**betX Choline / betaine / carnitine ABC transporter-substrate binding protein BetX, Pseudomonas putida**

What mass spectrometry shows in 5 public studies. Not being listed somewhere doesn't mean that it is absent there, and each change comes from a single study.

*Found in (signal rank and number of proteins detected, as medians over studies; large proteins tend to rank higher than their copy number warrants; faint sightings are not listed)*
- cultured cells: no. 990 of 2600 (5 studies, 160 to 1600)

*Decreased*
- 30 mM NaF vs no NaF in PP_3125 deletion — Pseudomonas putida KT2440 cells in early exponential growth — 1.6× (n=3)
- 0.5 uM PQQ vs DMSO, start-phase culture — Pseudomonas putida KT2440 cells — 3× (n=4)
- 50 uM PQQ vs DMSO, start-phase culture — Pseudomonas putida KT2440 cells — 4.7× (n=4)

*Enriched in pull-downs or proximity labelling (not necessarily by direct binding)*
- PQQ8 probe vs native PQQ — Pseudomonas putida KT2440 cells labeled in situ and enriched on streptavidin — 2× (n=4)